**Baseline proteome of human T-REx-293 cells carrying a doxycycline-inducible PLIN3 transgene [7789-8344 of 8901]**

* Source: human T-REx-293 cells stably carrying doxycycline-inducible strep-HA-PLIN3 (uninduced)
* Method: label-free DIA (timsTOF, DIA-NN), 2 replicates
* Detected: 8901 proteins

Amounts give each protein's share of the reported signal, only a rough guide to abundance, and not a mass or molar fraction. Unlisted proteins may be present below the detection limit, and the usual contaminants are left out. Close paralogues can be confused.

rank,gene_name,protein_id,abundance (ppm)
7789,SEMA4C,Q9C0C4,8.1
7790,KIF13A,Q9H1H9,8.1
7791,SIAH1,Q8IUQ4,8.1
7792,CXCR4,P61073,8.1
7793,PCNX3,Q9H6A9,8.1
7794,TSPAN14,Q8NG11,8.1
7795,CBY1,Q9Y3M2,8.1
7796,SH3D19,Q5HYK7,8.1
7797,LAMB2,P55268,8.1
7798,DNAJC14,Q6Y2X3,8.1
7799,LIX1L,Q8IVB5,8.1
7800,SPRYD3,Q8NCJ5,8
7801,FANCE,Q9HB96,8
7802,PIK3CB,P42338,8
7803,SLC25A26,Q70HW3,8
7804,ZBTB40,Q9NUA8,8
7805,SMPD2,O60906,8
7806,WWTR1,Q9GZV5,8
7807,SRGAP1,Q7Z6B7,8
7808,SLCO4C1,Q6ZQN7,8
7809,CACNB2,Q08289,8
7810,PRR14,Q9BWN1,8
7811,SERAC1,Q96JX3,8
7812,EIF2AK1,Q9BQI3,8
7813,MSANTD4,Q8NCY6,8
7814,SPATA31C1,P0DKV0,8
7815,RPUSD1,Q9UJJ7,8
7816,FOXD2,O60548,8
7817,TLN2,Q9Y4G6,8
7818,KLHDC10,Q6PID8,8
7819,RETREG1,Q9H6L5,8
7820,AUTS2,Q8WXX7,8
7821,SLC25A36,Q96CQ1,8
7822,ZCCHC14,Q8WYQ9,8
7823,DNAL4,O96015,8
7824,SLC2A6,Q9UGQ3,8
7825,RILPL2,Q969X0,8
7826,SFMBT1,Q9UHJ3,8
7827,WNT5A,P41221,8
7828,ABCD1,P33897,7.9
7829,LENG9,Q96B70,7.9
7830,DENND2B,P78524,7.9
7831,SIX4,Q9UIU6,7.9
7832,OSER1,Q9NX31,7.9
7833,PIAS3,Q9Y6X2,7.9
7834,WDR25,Q64LD2,7.9
7835,RAB11FIP4,Q86YS3,7.9
7836,RIPK4,P57078,7.9
7837,CYP2U1,Q7Z449,7.9
7838,PACS2,Q86VP3,7.9
7839,PIK3R3,Q92569,7.9
7840,ARHGAP32,A7KAX9,7.9
7841,TMSB4X,P62328,7.9
7842,CPE,P16870,7.9
7843,ANTKMT,Q9BQD7,7.9
7844,LTO1,Q8WV07,7.9
7845,RASA2,Q15283,7.9
7846,PJA1,Q8NG27,7.9
7847,MLLT6,P55198,7.9
7848,TEC,P42680,7.9
7849,DHRSX,Q8N5I4,7.9
7850,ANKRD13B,Q86YJ7,7.9
7851,STEAP1,Q9UHE8,7.9
7852,SOWAHA,Q2M3V2,7.9
7853,LEF1,Q9UJU2,7.8
7854,MED12L/MED12,Q86YW9,7.8
7855,WASHC2C,Q9Y4E1,7.8
7856,ARHGEF39,Q8N4T4,7.8
7857,KLHL20,Q9Y2M5,7.8
7858,NELL2,Q99435,7.8
7859,HEG1,Q9ULI3,7.8
7860,ZNF302,Q9NR11,7.8
7861,MIGA2,Q7L4E1,7.8
7862,PDE8A,O60658,7.8
7863,PPP1R15B,Q5SWA1,7.8
7864,GPC6,Q9Y625,7.8
7865,ZSCAN21,Q9Y5A6,7.8
7866,SLC39A7,Q92504,7.8
7867,CARD8,Q9Y2G2,7.8
7868,STN1,Q9H668,7.8
7869,ZDHHC3,Q9NYG2,7.8
7870,HAUS7,Q99871,7.8
7871,PTPRM,P28827,7.8
7872,OSMR,Q99650,7.8
7873,METTL18,O95568,7.8
7874,ARID5B,Q14865,7.7
7875,TBX1,O43435,7.7
7876,ACTR3B,Q9P1U1,7.7
7877,SLC43A1,O75387,7.7
7878,FANCM,Q8IYD8,7.7
7879,RGN,Q15493,7.7
7880,ZNF195,O14628,7.7
7881,RMDN2,Q96LZ7,7.7
7882,SECISBP2L,Q93073,7.7
7883,TMEM163,Q8TC26,7.7
7884,ROMO1,P60602,7.7
7885,OSBPL5,Q9H0X9,7.7
7886,DNAJC18,Q9H819,7.7
7887,BTRC,Q9Y297,7.7
7888,MED28,Q9H204,7.7
7889,RBM20,Q5T481,7.7
7890,LRP4,O75096,7.7
7891,SRCIN1,Q9C0H9,7.7
7892,LPIN1,Q14693,7.7
7893,RASSF7,Q02833,7.6
7894,ZNF234,Q14588,7.6
7895,SMARCD3,Q6STE5,7.6
7896,ACAD10,Q6JQN1,7.6
7897,PDE10A,Q9Y233,7.6
7898,ADIPOR2,Q86V24,7.6
7899,MKS1,Q9NXB0,7.6
7900,SCYL3,Q8IZE3,7.6
7901,LRRC42,Q9Y546,7.6
7902,LRRC28,Q86X40,7.6
7903,ANKRD13C,Q8N6S4,7.6
7904,MGAT4A,Q9UM21,7.6
7905,NOVA1,P51513,7.6
7906,MAP3K5,Q99683,7.6
7907,ZNF607,Q96SK3,7.6
7908,SS18L1,O75177,7.6
7909,IFI35,P80217,7.6
7910,DTWD1,Q8N5C7,7.6
7911,TMCC3,Q9ULS5,7.6
7912,CILK1,Q9UPZ9,7.6
7913,ZBTB43,O43298,7.6
7914,INO80B,Q9C086,7.6
7915,DIXDC1,Q155Q3,7.6
7916,CEP164,Q9UPV0,7.6
7917,CHTF8,P0CG13,7.6
7918,FRS2,Q8WU20,7.5
7919,GALNT10,Q86SR1,7.5
7920,RIC1,Q4ADV7,7.5
7921,SYDE2,Q5VT97,7.5
7922,KCNAB2,Q13303,7.5
7923,EVI5L,Q96CN4,7.5
7924,PLEKHG1,Q9ULL1,7.5
7925,CTTNBP2,Q8WZ74,7.5
7926,MVB12B,Q9H7P6,7.5
7927,IL6ST,P40189,7.5
7928,COQ4,Q9Y3A0,7.5
7929,SREBF1,P36956,7.5
7930,HOXA11,P31270,7.5
7931,VASN,Q6EMK4,7.5
7932,ZNF776,Q68DI1,7.5
7933,TMEM260,Q9NX78,7.5
7934,BTG1,P62324,7.5
7935,SERINC3,Q13530,7.5
7936,RNF8,O76064,7.5
7937,SLC35G2,Q8TBE7,7.5
7938,CSPP1,Q1MSJ5,7.5
7939,GUCD1,Q96NT3,7.5
7940,RBM18,Q96H35,7.5
7941,FBXL3,Q9UKT7,7.5
7942,PTPRJ,Q12913,7.5
7943,PLIN2,Q99541,7.5
7944,LGR4,Q9BXB1,7.5
7945,ZBTB2,Q8N680,7.4
7946,MLH3,Q9UHC1,7.4
7947,MZT2A,Q6P582,7.4
7948,JAG2,Q9Y219,7.4
7949,CLCN5,P51795,7.4
7950,DMTN,Q08495,7.4
7951,GJC1,P36383,7.4
7952,HERPUD2,Q9BSE4,7.4
7953,CD302,Q8IX05,7.4
7954,APOBEC3B,Q9UH17,7.4
7955,TCEANC2,Q96MN5,7.4
7956,SLC35C2,Q9NQQ7,7.4
7957,IL10RB,Q08334,7.4
7958,CCN1,O00622,7.4
7959,NFKBIB,Q15653,7.4
7960,COL2A1,P02458,7.4
7961,MCEE,Q96PE7,7.4
7962,KHNYN,O15037,7.4
7963,RBCK1,Q9BYM8,7.4
7964,EDARADD,Q8WWZ3,7.4
7965,ILDR2,Q71H61,7.4
7966,SLC25A29,Q8N8R3,7.4
7967,ZBTB14,O43829,7.4
7968,MTERF2,Q49AM1,7.3
7969,TIGD5,Q53EQ6,7.3
7970,TNS3,Q68CZ2,7.3
7971,NACC2,Q96BF6,7.3
7972,SLC26A6,Q9BXS9,7.3
7973,RELN,P78509,7.3
7974,PTTG1IP,P53801,7.3
7975,MORC4,Q8TE76,7.3
7976,MCM9,Q9NXL9,7.3
7977,UBE2F,Q969M7,7.3
7978,PCGF2,P35227,7.3
7979,FHIP2B,Q86V87,7.3
7980,CCDC90B,Q9GZT6,7.3
7981,DESI1,Q6ICB0,7.3
7982,OSCP1,Q8WVF1,7.3
7983,ANKRD44,Q8N8A2,7.3
7984,FRMD6,Q96NE9,7.3
7985,KLHL14,Q9P2G3,7.3
7986,FAM200C,Q8IZ13,7.3
7987,SAMD9,Q5K651,7.3
7988,IKZF3,Q9UKT9,7.3
7989,WASHC1/WASH3P/WASH2P,A8K0Z3,7.3
7990,ATP9B/ATP9A,O43861,7.3
7991,RBL2,Q08999,7.2
7992,CABLES2,Q9BTV7,7.2
7993,TPCN1,Q9ULQ1,7.2
7994,NMNAT3,Q96T66,7.2
7995,PPDPF,Q9H3Y8,7.2
7996,CENATAC,Q86UT8,7.2
7997,KCTD2,Q14681,7.2
7998,PROS1,P07225,7.2
7999,BCL7B,Q9BQE9,7.2
8000,ANGEL1,Q9UNK9,7.2
8001,S100PBP,Q96BU1,7.2
8002,MED11,Q9P086,7.2
8003,NAB1,Q13506,7.2
8004,ZNF865,P0CJ78,7.2
8005,ZBTB1,Q9Y2K1,7.2
8006,MON1A,Q86VX9,7.2
8007,WDFY2,Q96P53,7.2
8008,UQCC6,Q69YU5,7.2
8009,IFT70B,Q8N4P2,7.2
8010,EPHA3,P29320,7.2
8011,ILRUN,Q9H6K1,7.2
8012,USP37,Q86T82,7.1
8013,MGAT4B,Q9UQ53,7.1
8014,FANCB,Q8NB91,7.1
8015,FBLN1,P23142,7.1
8016,TSPAN9,O75954,7.1
8017,GPATCH2L,Q9NWQ4,7.1
8018,CPQ,Q9Y646,7.1
8019,SP140L,Q9H930,7.1
8020,IER3IP1,Q9Y5U9,7.1
8021,FBXL16,Q8N461,7.1
8022,RINL,Q6ZS11,7.1
8023,ANK1,P16157,7
8024,WWC2,Q6AWC2,7
8025,ZFAND5,O76080,7
8026,SHROOM3,Q8TF72,7
8027,ZNF652,Q9Y2D9,7
8028,ODF2L,Q9ULJ1,7
8029,MEA1,Q16626,7
8030,YDJC,A8MPS7,7
8031,TRAM2,Q15035,7
8032,ZNF358,Q9NW07,7
8033,NUDT6,P53370,7
8034,CGNL1,Q0VF96,7
8035,EBAG9,O00559,7
8036,DYRK1B,Q9Y463,7
8037,WDR53,Q7Z5U6,7
8038,SORBS2,O94875,7
8039,BCDIN3D,Q7Z5W3,7
8040,ZBED4,O75132,6.9
8041,MOCS1,Q9NZB8,6.9
8042,SPG11,Q96JI7,6.9
8043,ZFHX3,Q15911,6.9
8044,FOXA1,P55317,6.9
8045,NTN1,O95631,6.9
8046,LAMA1,P25391,6.9
8047,TAFAZZIN,Q16635,6.9
8048,PRR36,Q9H6K5,6.9
8049,FGD6,Q6ZV73,6.9
8050,RTL6,Q6ICC9,6.9
8051,SCLT1,Q96NL6,6.9
8052,RASSF2,P50749,6.9
8053,PLAT,P00750,6.9
8054,EEF1AKMT4,P0DPD7,6.9
8055,C11orf96,Q7Z7L8,6.9
8056,BACH1,O14867,6.9
8057,GGACT,Q9BVM4,6.9
8058,BORCS7,Q96B45,6.9
8059,PHC1,P78364,6.9
8060,HECW2,Q9P2P5,6.9
8061,SMURF2,Q9HAU4,6.8
8062,ZNF614,Q8N883,6.8
8063,RBPMS2,Q6ZRY4,6.8
8064,SEMA4B,Q9NPR2,6.8
8065,SFR1,Q86XK3,6.8
8066,CPM,P14384,6.8
8067,TMEM183A,Q8IXX5,6.8
8068,PTRH1,Q86Y79,6.8
8069,FAM185A,Q8N0U4,6.8
8070,CDCA7,Q9BWT1,6.8
8071,EMILIN3,Q9NT22,6.8
8072,DLX6,P56179,6.8
8073,MGAT5,Q09328,6.8
8074,TSPAN31,Q12999,6.8
8075,GSTA3,Q16772,6.8
8076,ZNF331,Q9NQX6,6.8
8077,TNK1,Q13470,6.8
8078,ZRSR2,Q15696,6.8
8079,MEX3C,Q5U5Q3,6.8
8080,GAS1,P54826,6.8
8081,PPM1D,O15297,6.8
8082,JOSD1,Q15040,6.8
8083,FURIN,P09958,6.8
8084,NEK2,P51955,6.7
8085,IL1RAP,Q9NPH3,6.7
8086,REXO5,Q96IC2,6.7
8087,MVP,Q14764,6.7
8088,FKTN,O75072,6.7
8089,ALMS1,Q8TCU4,6.7
8090,MPLKIP,Q8TAP9,6.7
8091,TACC2,O95359,6.7
8092,SYTL4,Q96C24,6.7
8093,CERK,Q8TCT0,6.7
8094,TMEM147,Q9BVK8,6.7
8095,LIMK2,P53671,6.7
8096,ZFPM1,Q8IX07,6.7
8097,SPIN4,Q56A73,6.7
8098,SYN2,Q92777,6.7
8099,RABAC1,Q9UI14,6.7
8100,ATXN7L2,Q5T6C5,6.7
8101,WIPF1,O43516,6.7
8102,TSPAN33,Q86UF1,6.7
8103,CCNG1,P51959,6.7
8104,ZFP30,Q9Y2G7,6.7
8105,ZYG11A,Q6WRX3,6.7
8106,BCL9,O00512,6.7
8107,KIF16B,Q96L93,6.7
8108,TXNDC11,Q6PKC3,6.7
8109,ROR1,Q01973,6.6
8110,STRIP2,Q9ULQ0,6.6
8111,WSB1,Q9Y6I7,6.6
8112,BCL11B,Q9C0K0,6.6
8113,LRRC58,Q96CX6,6.6
8114,PXMP4,Q9Y6I8,6.6
8115,CLK1,P49759,6.6
8116,UBN1,Q9NPG3,6.6
8117,HOXC10,Q9NYD6,6.6
8118,SFXN5,Q8TD22,6.6
8119,TK2,O00142,6.6
8120,SMOC1,Q9H4F8,6.6
8121,FERMT1,Q9BQL6,6.6
8122,SASH1,O94885,6.6
8123,RFESD,Q8TAC1,6.6
8124,PARVB,Q9HBI1,6.6
8125,PIP4P2,Q8N4L2,6.6
8126,SPIRE2,Q8WWL2,6.6
8127,CNRIP1,Q96F85,6.6
8128,RTN4RL2,Q86UN3,6.6
8129,UNC93B1,Q9H1C4,6.6
8130,VPS13B,Q7Z7G8,6.6
8131,CYP7B1,O75881,6.6
8132,ZDHHC9,Q9Y397,6.6
8133,POP5,Q969H6,6.5
8134,PIM1,P11309,6.5
8135,IPPK,Q9H8X2,6.5
8136,FRRS1,Q6ZNA5,6.5
8137,C6orf132,Q5T0Z8,6.5
8138,LAPTM4A,Q15012,6.5
8139,LRRC45,Q96CN5,6.5
8140,AP5Z1,O43299,6.5
8141,ATXN1,P54253,6.5
8142,ENOX2,Q16206,6.5
8143,NID2,Q14112,6.5
8144,UNC5C,O95185,6.5
8145,CELSR2,Q9HCU4,6.5
8146,AMER1,Q5JTC6,6.5
8147,CCDC85B,Q15834,6.5
8148,FBH1,Q8NFZ0,6.5
8149,KLF4,O43474,6.5
8150,ACTL8,Q9H568,6.5
8151,CAPG,P40121,6.5
8152,UPF3A,Q9H1J1,6.4
8153,COMMD6,Q7Z4G1,6.4
8154,ZNF337,Q9Y3M9,6.4
8155,KPTN,Q9Y664,6.4
8156,KIFC3,Q9BVG8,6.4
8157,LTBP1,Q14766,6.4
8158,TADA2A,O75478,6.4
8159,SEPSECS,Q9HD40,6.4
8160,NFATC4,Q14934,6.4
8161,CKM,P06732,6.4
8162,DPF1,Q92782,6.4
8163,MED9,Q9NWA0,6.4
8164,CUL9,Q8IWT3,6.4
8165,SLC49A4,Q96SL1,6.4
8166,TPGS2,Q68CL5,6.4
8167,PSMB9,P28065,6.4
8168,LRR1,Q96L50,6.4
8169,CCDC9B,Q6ZUT6,6.4
8170,SPRY2,O43597,6.4
8171,ZFAND1,Q8TCF1,6.3
8172,CEP162,Q5TB80,6.3
8173,CAMKV,Q8NCB2,6.3
8174,PLD2,O14939,6.3
8175,RASSF1,Q9NS23,6.3
8176,MUTYH,Q9UIF7,6.3
8177,HAPSTR1,Q14CZ0,6.3
8178,ZNF274,Q96GC6,6.3
8179,KAT6B,Q8WYB5,6.3
8180,TNK2,Q07912,6.3
8181,YIPF1,Q9Y548,6.3
8182,AP5S1,Q9NUS5,6.3
8183,UBTD2,Q8WUN7,6.3
8184,NUDT18,Q6ZVK8,6.3
8185,SLF1,Q9BQI6,6.3
8186,GALNT16,Q8N428,6.3
8187,PCDHGC3,Q9UN70,6.3
8188,BCL9L,Q86UU0,6.3
8189,TRAIP,Q9BWF2,6.3
8190,RNF4,P78317,6.3
8191,ZBTB9,Q96C00,6.2
8192,MKNK2,Q9HBH9,6.2
8193,NR1H2,P55055,6.2
8194,GINM1,Q9NU53,6.2
8195,LMO4,P61968,6.2
8196,CLCN6,P51797,6.2
8197,DENND3,A2RUS2,6.2
8198,CHCHD4,Q8N4Q1,6.2
8199,BCL2L2,Q92843,6.2
8200,PRAG1,Q86YV5,6.2
8201,ZNF121,P58317,6.2
8202,STK32C,Q86UX6,6.2
8203,TYRO3,Q06418,6.2
8204,FOSL2,P15408,6.2
8205,SCAND1,P57086,6.2
8206,FGD1,P98174,6.2
8207,DCBLD1,Q8N8Z6,6.2
8208,RAB9B,Q9NP90,6.2
8209,SIDT2,Q8NBJ9,6.2
8210,ASAP2,O43150,6.2
8211,RHPN2,Q8IUC4,6.2
8212,TMEM62,Q0P6H9,6.2
8213,POLQ,O75417,6.1
8214,RNF31,Q96EP0,6.1
8215,TCF19,Q9Y242,6.1
8216,SPON1,Q9HCB6,6.1
8217,TEDC2,Q7L2K0,6.1
8218,RHBDF2,Q6PJF5,6.1
8219,KLHL13,Q9P2N7,6.1
8220,OGG1,O15527,6.1
8221,BICC1,Q9H694,6.1
8222,FRMPD4,Q14CM0,6.1
8223,GRID1,Q9ULK0,6.1
8224,TMEM143,Q96AN5,6.1
8225,HGFAC,Q04756,6.1
8226,CNST,Q6PJW8,6.1
8227,PRKCQ,Q04759,6.1
8228,EPB41L4B,Q9H329,6.1
8229,ASB7,Q9H672,6.1
8230,PLEKHM3,Q6ZWE6,6.1
8231,IMMP2L,Q96T52,6.1
8232,RFXANK,O14593,6
8233,ABCA2,Q9BZC7,6
8234,SEPTIN5,Q99719,6
8235,MED10,Q9BTT4,6
8236,MBOAT1,Q6ZNC8,6
8237,SOX9,P48436,6
8238,VASH1,Q7L8A9,6
8239,MAPKAPK5,Q8IW41,6
8240,TBC1D12,O60347,6
8241,BBC3,Q9BXH1,6
8242,MAFG,O15525,6
8243,MINDY2,Q8NBR6,6
8244,IRAK1BP1,Q5VVH5,6
8245,AHI1,Q8N157,6
8246,MYH7,P12883,6
8247,R3HDM4,Q96D70,5.9
8248,ARHGAP45,Q92619,5.9
8249,MRNIP,Q6NTE8,5.9
8250,BCL7A,Q4VC05,5.9
8251,CDH3,P22223,5.9
8252,GLI2,P10070,5.9
8253,DCLK2,Q8N568,5.9
8254,ZNF773,Q6PK81,5.9
8255,ZNF227,Q86WZ6,5.9
8256,NAT8L,Q8N9F0,5.9
8257,TTLL5,Q6EMB2,5.9
8258,ZFAND2B,Q8WV99,5.9
8259,SEMA3B,Q13214,5.9
8260,RNF166,Q96A37,5.9
8261,FANCF,Q9NPI8,5.9
8262,GAS8,O95995,5.9
8263,DIP2A,Q14689,5.9
8264,SHQ1,Q6PI26,5.9
8265,SLC25A35,Q3KQZ1,5.9
8266,ALX1,Q15699,5.9
8267,CBFA2T2,O43439,5.8
8268,CEND1,Q8N111,5.8
8269,ST3GAL2,Q16842,5.8
8270,MID1IP1,Q9NPA3,5.8
8271,NAGPA,Q9UK23,5.8
8272,ZBTB39,O15060,5.8
8273,CEP85L,Q5SZL2,5.8
8274,SOCS6,O14544,5.8
8275,PPP1R18,Q6NYC8,5.8
8276,UVSSA,Q2YD98,5.8
8277,CARD19,Q96LW7,5.8
8278,NR3C2,P08235,5.8
8279,B4GALT3,O60512,5.8
8280,AASDH,Q4L235,5.8
8281,HNMT,P50135,5.8
8282,METTL6,Q8TCB7,5.8
8283,ARAP2,Q8WZ64,5.8
8284,VPS54,Q9P1Q0,5.8
8285,FBXO6,Q9NRD1,5.7
8286,HIVEP1,P15822,5.7
8287,SLC44A2,Q8IWA5,5.7
8288,GPX3,P22352,5.7
8289,PITX2,Q99697,5.7
8290,MMP15,P51511,5.7
8291,ZNF335,Q9H4Z2,5.7
8292,COX11,Q9Y6N1,5.7
8293,NAB2,Q15742,5.7
8294,HPDL,Q96IR7,5.7
8295,SS18,Q15532,5.7
8296,HSBP1,O75506,5.7
8297,ZNF618,Q5T7W0,5.7
8298,SKAP2,O75563,5.6
8299,EMP3,P54852,5.6
8300,LRP1,Q07954,5.6
8301,NBEAL1,Q6ZS30,5.6
8302,PWWP3A,Q2TAK8,5.6
8303,TUBB1,Q9H4B7,5.6
8304,ZNF3,P17036,5.6
8305,SUPT4H1,P63272,5.6
8306,AHDC1,Q5TGY3,5.6
8307,USP25,Q9UHP3,5.6
8308,SEMA3C,Q99985,5.6
8309,FAM117A,Q9C073,5.6
8310,SCARA3,Q6AZY7,5.6
8311,ASXL1,Q8IXJ9,5.6
8312,LZTS3,O60299,5.6
8313,EGFL7,Q9UHF1,5.6
8314,C18orf63,Q68DL7,5.5
8315,ITGB4,P16144,5.5
8316,KLHL8,Q9P2G9,5.5
8317,ZBTB12,Q9Y330,5.5
8318,RNASEH1,O60930,5.5
8319,TM2D3,Q9BRN9,5.5
8320,ZNF280D,Q6N043,5.5
8321,TIGD2,Q4W5G0,5.5
8322,ZSWIM6,Q9HCJ5,5.5
8323,DZIP3,Q86Y13,5.5
8324,ZCCHC2,Q9C0B9,5.5
8325,ETV6,P41212,5.5
8326,SPPL2A,Q8TCT8,5.5
8327,NMI,Q13287,5.5
8328,CCDC61,Q9Y6R9,5.5
8329,SETD5,Q9C0A6,5.5
8330,DLC1,Q96QB1,5.5
8331,FBXO33,Q7Z6M2,5.5
8332,C22orf39,Q6P5X5,5.5
8333,CTC1,Q2NKJ3,5.4
8334,CECR2,Q9BXF3,5.4
8335,STX11,O75558,5.4
8336,TEP1,Q99973,5.4
8337,SNAP25,P60880,5.4
8338,PLEKHM1,Q9Y4G2,5.4
8339,REST,Q13127,5.4
8340,USP40,Q9NVE5,5.4
8341,RCOR2,Q8IZ40,5.4
8342,ARHGAP28,Q9P2N2,5.4
8343,P3H2,Q8IVL5,5.4
8344,TATDN2,Q93075,5.4